CNOT1 – CCR4-NOT transcription complex subunit 1 in Homo sapiens [A5YKK6] (entries 1 to 281 of 845)

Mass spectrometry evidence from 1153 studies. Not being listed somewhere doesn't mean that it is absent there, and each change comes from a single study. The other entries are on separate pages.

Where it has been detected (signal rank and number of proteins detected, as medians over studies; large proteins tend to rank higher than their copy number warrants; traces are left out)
* cultured breast cell line	no. 68 of 6900 (1 study)
* cervical squamous cell carcinoma cells	no. 83 of 6300 (1 study)
* OCI-Ly1 cells	no. 110 of 7900 (1 study)
* TEX cells	no. 140 of 6800 (1 study)
* D283 Med cells	no. 180 of 9600 (1 study)
* MDA-MB-231-LM2 cells	no. 160 of 5600 (1 study)
* JJN-3 cells	no. 200 of 8400 (1 study)
* iPSC-derived neuronal cells	no. 200 of 7600 (1 study)
* RC-K8 cells	no. 200 of 7800 (1 study)
* NCI-H1568 cells	no. 200 of 7200 (1 study)
* LM2 cells	no. 200 of 7400 (1 study)
* iPSC-derived neural cells	no. 220 of 8300 (1 study)
* MCF7 and T47D cells	no. 230 of 7400 (1 study)
* Hep3B2.1-7 cells	no. 220 of 6600 (1 study)
* NALM-6 cells	no. 250 of 8100 (1 study)
* THP-1 macrophages (Homo sapiens with Vaccinia virus)	no. 240 of 7200 (1 study)
* NCI-H929 cells	no. 270 of 8500 (1 study)
* MEL202 R625G-DEG cells	no. 260 of 7900 (1 study)
* ovarian clear cell carcinoma cells	no. 300 of 6100 (1 study)
* SNU-C5 cells (Homo sapiens with Escherichia coli)	no. 380 of 9100 (1 study)
* urothelial cells (Homo sapiens with BK polyomavirus)	no. 350 of 7500 (1 study)
* A549 cells (Homo sapiens with Simian adenovirus Y25 with Severe acute respiratory syndrome coronavirus 2)	no. 330 of 6400 (1 study)
* GSC456 glioblastoma stem cells	no. 340 of 7000 (1 study)
* urothelial cells	no. 360 of 7500 (1 study)
* SNU-C5 cells	no. 370 of 8000 (1 study)
* renal proximal tubular epithelial cells	no. 370 of 7500 (1 study)
* renal proximal tubular epithelial cells (Homo sapiens with BK polyomavirus)	no. 370 of 7500 (1 study)
* giant cell tumor of bone cells	no. 370 of 7000 (1 study)
* A549-hACE2 cells	no. 370 of 6700 (1 study)
* stem cell-derived cerebral organoids	no. 340 of 5600 (1 study)
* HCCLM3 cells	no. 340 of 5800 (1 study)
* T2 cells	no. 310 of 4700 (1 study)
* A549-hACE2 cells (Homo sapiens with Severe acute respiratory syndrome coronavirus 2)	no. 380 of 6700 (1 study)
* TIG-3 cells	no. 380 of 6700 (1 study)
* urothelial tumoroids	no. 280 of 3800 (1 study)
* urothelial tumor cells	no. 290 of 3700 (1 study)
* embryoid bodies	no. 400 of 7200 (1 study)
* HFFF-TERT fibroblasts (Homo sapiens with Human betaherpesvirus 5)	no. 410 of 7000 (2 studies, 400 to 410)
* testis	no. 380 of 5700 (1 study)
* MOLT-4 cells	no. 380 of 5600 (2 studies, 230 to 540)
* HaCaT cells (Homo sapiens with Human alphaherpesvirus 1)	no. 400 of 5800 (1 study)
* Panc 10.05 cells	no. 390 of 5500 (1 study)
* HFE145 cells	no. 260 of 2400 (1 study)
* BT-549 cells	no. 410 of 5900 (4 studies, 330 to 1800)
* osteosarcoma cells	no. 450 of 7100 (1 study)
* fibroblasts (Homo sapiens with Murine respirovirus)	no. 460 of 7300 (1 study)
* 1BR3-hTERT cells	no. 460 of 7400 (1 study)
* fibroblasts (Homo sapiens with Human betaherpesvirus 5)	no. 450 of 6900 (1 study)
* nasal mucosa	no. 340 of 4000 (1 study)
* mesangial cells	no. 460 of 6800 (1 study)
* WaGa cells (Homo sapiens with Merkel cell polyomavirus)	no. 360 of 4200 (1 study)
* mammary xenograft tumor (Homo sapiens with Mus musculus)	no. 510 of 8100 (1 study)
* KBM-7 cells	no. 500 of 7500 (1 study)
* Huh7 cells (Homo sapiens with MERS coronavirus)	no. 480 of 6900 (1 study)
* HFFF2 cells (Homo sapiens with Human betaherpesvirus 5)	no. 480 of 6800 (1 study)
* osteoblasts	no. 520 of 7100 (1 study)
* SW1710 cells	no. 310 of 2500 (1 study)
* Huh7 cells (Homo sapiens with SARS coronavirus)	no. 500 of 6500 (1 study)
* LNCaP AI cells	no. 520 of 6700 (1 study)
* MKL-1 cells (Homo sapiens with Merkel cell polyomavirus)	no. 400 of 3900 (1 study)
* MKN45 cells	no. 330 of 2400 (1 study)
* MRC-5 cells (Homo sapiens with Simian adenovirus Y25 with Severe acute respiratory syndrome coronavirus 2)	no. 510 of 5900 (1 study)
* embryonic stem cells	no. 560 of 7100 (6 studies, 160 to 2200)
* LS180 cells	no. 700 of 11000 (1 study)
* kidney tubular epithelial cells	no. 650 of 9200 (1 study)
* PNT1A cells	no. 500 of 5300 (1 study)
* GP2d cells	no. 560 of 6200 (1 study)
* peripheral blood mononuclear cells	no. 550 of 5900 (5 studies, 400 to 2900)
* fibroblasts (Homo sapiens with human cytomegalovirus)	no. 580 of 6600 (1 study)
* RT-112 cells	no. 370 of 2600 (1 study)
* HFFF-TERT fibroblasts (Homo sapiens with human cytomegalovirus)	no. 560 of 5800 (1 study)
* cancer cell lines	no. 610 of 6900 (2 studies, 430 to 800)
* bone marrow plasma cells	no. 580 of 5900 (1 study)
* LS1034 cells	no. 660 of 7900 (1 study)
* TT cells	no. 680 of 8100 (1 study)
* lentoid bodies	no. 710 of 8700 (1 study)
* Ewing sarcoma xenograft tumors (Homo sapiens with Mus musculus)	no. 580 of 5600 (1 study)
* K029A cells	no. 640 of 6600 (1 study)
* 293T cells (Homo sapiens with Severe acute respiratory syndrome coronavirus 2)	no. 690 of 7600 (1 study)
* HFFF2 cells	no. 650 of 6700 (1 study)
* MDA-MB-468 cells	no. 590 of 5600 (5 studies, 160 to 2000)
* HFFF-TERT fibroblasts	no. 660 of 6900 (2 studies, 540 to 780)
* HFFF-TERT fibroblasts (Homo sapiens with Vaccinia virus)	no. 680 of 6900 (2 studies, 560 to 790)
* SNU-423 cells	no. 660 of 6600 (1 study)
* A549 cells (Homo sapiens with Human adenovirus C serotype 5)	no. 620 of 5600 (1 study)
* SW1463 cells	no. 760 of 8600 (1 study)
* MAST109 cells	no. 770 of 8700 (1 study)
* medulloblastoma	no. 730 of 7700 (2 studies, 630 to 820)
* ML-2 cells	no. 630 of 5800 (1 study)
* KM12L4a cells	no. 630 of 5600 (1 study)
* 1321N1 cells	no. 880 of 11000 (1 study)
* COR-L24 cells	no. 780 of 8500 (1 study)
* hESC-derived organoids	no. 740 of 7200 (1 study)
* UM-UC-3 cells	no. 560 of 4100 (2 studies, 300 to 820)
* pancreatic neuroendocrine neoplasm	no. 730 of 7000 (1 study)
* Ewing sarcoma cells	no. 750 of 7300 (1 study)
* SET-2 cells	no. 680 of 5900 (1 study)
* Mast97 cells	no. 820 of 8700 (1 study)
* ME-1 cells	no. 680 of 5800 (1 study)
* SCC13 cells	no. 590 of 4400 (1 study)
* EOL-1 cells	no. 690 of 5900 (1 study)
* HEL92.1.7 cells	no. 690 of 5800 (1 study)
* Flp-In T-REx 293 cells	no. 820 of 8300 (1 study)
* KCNR cells	no. 850 of 8700 (1 study)
* Huh7 cells (Homo sapiens with Severe acute respiratory syndrome coronavirus 2)	no. 790 of 7600 (1 study)
* synovial membrane	no. 760 of 7000 (1 study)
* pleura	no. 680 of 5500 (1 study)
* KM12 cells	no. 690 of 5500 (2 studies, 670 to 710)
* U1 cells (Homo sapiens with Human immunodeficiency virus 1)	no. 750 of 6400 (1 study)
* cultured cancer cells	no. 850 of 8300 (1 study)
* iPSC-derived cortical neurons	no. 690 of 5500 (2 studies, 670 to 710)
* medulloblastoma tumor	no. 850 of 8300 (1 study)
* RS4;11 cells	no. 740 of 5800 (1 study)
* DKFZ-BT40 cells	no. 750 of 5600 (1 study)
* PLB-985 cells	no. 780 of 5900 (1 study)
* HL-60 cells	no. 770 of 5700 (3 studies, 240 to 1700)
* KG-1a cells	no. 780 of 6000 (1 study)
* retinal pigment epithelium	no. 860 of 7100 (1 study)
* KG-1 cells	no. 790 of 6000 (1 study)
* UT-7 cells	no. 780 of 5900 (1 study)
* tumor	no. 810 of 6200 (1 study)
* organotypic epidermis	no. 840 of 6700 (1 study)
* A673 cells	no. 790 of 5900 (2 studies, 500 to 1100)
* high-grade glioma	no. 500 of 2300 (1 study)
* bone marrow mesenchymal stem cells	no. 760 of 5500 (2 studies, 470 to 1100)
* C-28/I2 cells	no. 640 of 3800 (1 study)
* T-ALL cells	no. 900 of 7500 (1 study)
* A549 cells (Homo sapiens with Influenza B virus)	no. 760 of 5300 (1 study)
* NB1 cells	no. 960 of 8300 (2 studies, 250 to 1700)
* PeTa cells	no. 640 of 3700 (1 study)
* BT-474 cells	no. 810 of 5800 (4 studies, 110 to 1400)
* low-grade serous ovarian cancer cells	no. 620 of 3400 (1 study)
* HLE-B3 cells	no. 720 of 4600 (1 study)
* SU.86.86 cells	no. 950 of 7900 (1 study)
* SIG-M5 cells	no. 820 of 5800 (1 study)
* LM3 cells	no. 780 of 5300 (1 study)
* BxPC-3 cells	no. 620 of 3300 (3 studies, 620 to 1400)
* endothelial cells	no. 710 of 4300 (1 study)
* A549 cells (Homo sapiens with Influenza A virus)	no. 910 of 7100 (4 studies, 700 to 1900)
* SD-1 cells	no. 820 of 5700 (1 study)
* patient-derived tumoroids	no. 890 of 6600 (1 study)
* Burkitt lymphoma tumor	no. 760 of 4900 (1 study)
* tumor pericytes	no. 820 of 5600 (1 study)
* PL-21 cells	no. 840 of 5700 (1 study)
* pancreatic stellate cells	no. 720 of 4200 (1 study)
* SKOV3-IP1 cells	no. 880 of 6300 (1 study)
* MCF7-TR cells	no. 620 of 3100 (1 study)
* OCI-AML5 cells	no. 850 of 5900 (1 study)
* naive T cells	no. 830 of 5400 (1 study)
* Kasumi-1 cells	no. 760 of 4500 (3 studies, 390 to 1300)
* iPS cells	no. 650 of 3400 (5 studies, 350 to 1400)
* differentiated neural progenitor cells	no. 880 of 5900 (1 study)
* U-87 MG cells	no. 980 of 7400 (3 studies, 790 to 1500)
* DKFZ-BT66 cells	no. 870 of 5700 (1 study)
* exocrine pancreas parenchyma	no. 890 of 5900 (1 study)
* SW1990 cells	no. 970 of 7000 (1 study)
* OECM-1 cells	no. 950 of 6700 (1 study)
* placenta barrier model	no. 980 of 7000 (1 study)
* Hs 578T cells	no. 880 of 5600 (2 studies, 460 to 1300)
* iPSC-derived astrocytes (Homo sapiens with JC polyomavirus)	no. 1000 of 7600 (1 study)
* IGROV1 cells	no. 850 of 5200 (1 study)
* 92-1 cells	no. 640 of 2900 (1 study)
* induced pluripotent stem cells	no. 990 of 7000 (20 studies, middle half 590 to 1300)
* OCI-AML3 cells	no. 780 of 4300 (3 studies, 680 to 2000)
* liver sinusoidal endothelial cells	no. 980 of 6800 (1 study)
* iPSC-derived microglia	no. 980 of 6700 (2 studies, 340 to 1600)
* MM6 cells	no. 920 of 5900 (1 study)
* hepatic progenitor cells	no. 700 of 3400 (1 study)
* memory T cells	no. 900 of 5500 (1 study)
* NUGC-4 cells	no. 580 of 2300 (1 study)
* cancer-associated fibroblasts	no. 990 of 6700 (2 studies, 640 to 1300)
* HPB-ALL cells	no. 690 of 3200 (1 study)
* naive pluripotent stem cells	no. 800 of 4300 (1 study)
* NIH:OVCAR-3 cells	no. 850 of 4900 (1 study)
* KYSE-270 cells	no. 1100 of 8300 (1 study)
* THP-1 cells (Homo sapiens with Semliki Forest virus)	no. 860 of 4900 (1 study)
* iPSC-derived cardiac cells	no. 1000 of 6800 (1 study)
* A549 cells	no. 990 of 6400 (25 studies, middle half 830 to 1700)
* Merkel cell carcinoma xenograft tumor (Homo sapiens with Mus musculus)	no. 1300 of 11000 (1 study)
* SaOS-2 cells	no. 910 of 5400 (2 studies, 660 to 1200)
* ES-2 cells	no. 870 of 4800 (1 study)
* T-REx-293 cells	no. 1100 of 7100 (2 studies, 520 to 1600)
* stem cell-derived islets	no. 860 of 4700 (1 study)
* GAMG cells	no. 1000 of 7000 (2 studies, 990 to 1100)
* endothelial colony forming cells	no. 1100 of 8300 (1 study)
* SK-MEL-2 cells	no. 1000 of 6600 (1 study)
* MRC-5 cells	no. 870 of 4700 (2 studies, 510 to 1200)
* PSN1 cells	no. 1200 of 8900 (1 study)
* SUM159PT cells	no. 950 of 5600 (5 studies, 150 to 2500)
* RKO cells	no. 920 of 5200 (9 studies, middle half 600 to 1200)
* SKM-1 cells	no. 990 of 6000 (1 study)
* SEM cells	no. 1200 of 8100 (1 study)
* iPSC-derived neurons	no. 1100 of 6800 (6 studies, 430 to 2000)
* peripheral blood leukemia cells	no. 970 of 5600 (3 studies, 960 to 1100)
* CHP-212 cells	no. 570 of 1900 (1 study)
* SH-SY5Y cells	no. 1100 of 7300 (14 studies, middle half 900 to 1500)
* pancreatic cancer cells	no. 1000 of 6300 (3 studies, 960 to 2000)
* H4 cells	no. 930 of 5100 (1 study)
* astrocytes (Homo sapiens with Human immunodeficiency virus 1 with Severe acute respiratory syndrome coronavirus 2)	no. 970 of 5600 (1 study)
* Calu-3 cells (Homo sapiens with Severe acute respiratory syndrome coronavirus 2)	no. 1100 of 7400 (4 studies, 310 to 1600)
* Mono-Mac-6 cells	no. 1000 of 6000 (1 study)
* H9 embryonic stem cells	no. 890 of 4600 (1 study)
* A2780 cells	no. 1100 of 7300 (3 studies, 560 to 1200)
* Flp-In 293 cells	no. 1200 of 7700 (1 study)
* 293T cells	no. 980 of 5400 (2 studies, 690 to 1300)
* astrocytes (Homo sapiens with Severe acute respiratory syndrome coronavirus 2)	no. 1000 of 5600 (1 study)
* lymphoblastoid cells	no. 810 of 3600 (2 studies, 330 to 1300)
* A-498 cells	no. 980 of 5300 (2 studies, 410 to 1600)
* Caco-2 cells	no. 940 of 4900 (6 studies, 480 to 1500)
* peripheral blood AML blasts	no. 1000 of 5500 (1 study)
* A549-ACE2 cells	no. 1000 of 5700 (3 studies, 490 to 2600)
* AML blasts	no. 970 of 5000 (1 study)
* Caco-2 cells (Homo sapiens with Severe acute respiratory syndrome coronavirus 2)	no. 970 of 5100 (4 studies, 620 to 2000)
* UPMD2 cells	no. 770 of 3200 (1 study)
* BJ-5ta cells	no. 1100 of 6400 (1 study)
* gastric cancer cell lines	no. 1200 of 7500 (1 study)
* OCI-AML2 cells	no. 1000 of 5200 (2 studies, 920 to 1100)
* JeKo-1 cells	no. 1000 of 5500 (1 study)
* A549-ACE2 cells (Homo sapiens with Severe acute respiratory syndrome coronavirus 2)	no. 1000 of 5700 (3 studies, 560 to 2600)
* CD34+ hematopoietic stem/progenitor cells	no. 1200 of 7000 (1 study)
* colon organoids	no. 1000 of 5400 (2 studies, 390 to 1700)
* NB4 cells	no. 980 of 4900 (2 studies, 840 to 1100)
* AGS cells	no. 1000 of 5300 (3 studies, 930 to 1200)
* VM-Cub-1 cells	no. 690 of 2400 (1 study)
* PC-3 cells	no. 1100 of 5800 (10 studies, middle half 700 to 2000)
* HaCaT cells	no. 1200 of 7100 (4 studies, 360 to 2200)
* HCT-15 cells	no. 1000 of 5400 (1 study)
* thymus	no. 790 of 3100 (1 study)
* cortical organoids	no. 990 of 4900 (4 studies, 240 to 1100)
* dermal microvascular endothelial cells	no. 1200 of 6700 (2 studies, 500 to 1800)
* VCaP cells	no. 1100 of 6300 (2 studies, 650 to 1600)
* HUVEC-CS cells	no. 1100 of 5900 (1 study)
* NCH82 cells	no. 730 of 2600 (1 study)
* hepatocyte-like cells	no. 820 of 3300 (1 study)
* AsPC-1 cells	no. 1000 of 5300 (2 studies, 840 to 1300)
* CaOV3 cells	no. 1000 of 5000 (1 study)
* pericytes	no. 1200 of 6500 (1 study)
* SK-MEL-28 cells	no. 1200 of 7000 (2 studies, 1000 to 1400)
* KARPAS-45 cells	no. 840 of 3400 (1 study)
* AC16 cells	no. 1200 of 6500 (2 studies, 880 to 1400)
* lymphoma cell lines	no. 1400 of 9100 (1 study)
* NT2-D1 cells	no. 1000 of 4800 (1 study)
* QBI-293 cells	no. 1200 of 7000 (1 study)
* UPMM3 cells	no. 830 of 3200 (1 study)
* CD4+CCR6+ T cells	no. 1000 of 5000 (1 study)
* SCaBER cells	no. 1100 of 5400 (1 study)
* ARPE-19 cells	no. 1200 of 6600 (2 studies, 460 to 1900)
* HAP1 cells	no. 1200 of 7000 (12 studies, middle half 990 to 1800)
* P12-ICHIKAWA cells	no. 870 of 3300 (1 study)
* Patu-T cells	no. 800 of 2800 (1 study)
* HFF-1 cells (Homo sapiens with Human betaherpesvirus 5)	no. 1100 of 5100 (1 study)
* pancreatic stroma	no. 1100 of 5300 (1 study)
* bone marrow stromal stem cells	no. 920 of 3700 (1 study)
* Jurkat cells	no. 1200 of 6200 (17 studies, middle half 790 to 1300)
* iPSC-derived retinal pigment epithelium	no. 1300 of 7600 (1 study)
* SK-BR-3 cells	no. 1200 of 5600 (3 studies, 160 to 3800)
* Calu-3 cells	no. 1300 of 7400 (2 studies, 1100 to 1600)
* DU145 cells	no. 1200 of 6200 (2 studies, 1200 to 1300)
* trophectoderm-like cells	no. 1400 of 8600 (1 study)
* SiHa cells (Homo sapiens with Human papillomavirus type 16)	no. 980 of 3900 (1 study)
* H441 cells	no. 1400 of 7700 (2 studies, 1200 to 1600)
* SeAx cells	no. 920 of 3500 (1 study)
* A1847 cells	no. 1000 of 4400 (1 study)
* HMy2.C1R cells	no. 1400 of 7700 (1 study)
* induced neurons	no. 1200 of 5900 (5 studies, 750 to 1500)
* SUP-T1 cells	no. 870 of 3100 (1 study)
* ChiPS4 cells	no. 980 of 3900 (1 study)
* A375 cells	no. 1200 of 6000 (13 studies, middle half 910 to 1700)
* enteroids	no. 1300 of 6300 (1 study)
* OVSAHO cells	no. 1100 of 5000 (1 study)
* OE33 cells	no. 1100 of 4600 (2 studies, 920 to 1200)
* EA.hy926 cells	no. 1400 of 7900 (2 studies, 1200 to 1600)
* HEK293T cells	no. 1200 of 5300 (45 studies, middle half 910 to 1500)
* craniopharyngioma	no. 970 of 3600 (1 study)
* 1411H cells	no. 740 of 2100 (1 study)
* LOUCY cells	no. 980 of 3600 (1 study)
* prefrontal cortex	no. 1500 of 8500 (1 study)
* activated CD4+ T cells	no. 950 of 3400 (1 study)
* CCRF-CEM cells	no. 980 of 3600 (1 study)
* CD34+ bone marrow cells	no. 1000 of 4100 (1 study)
* UMRC-2 cells	no. 800 of 2400 (1 study)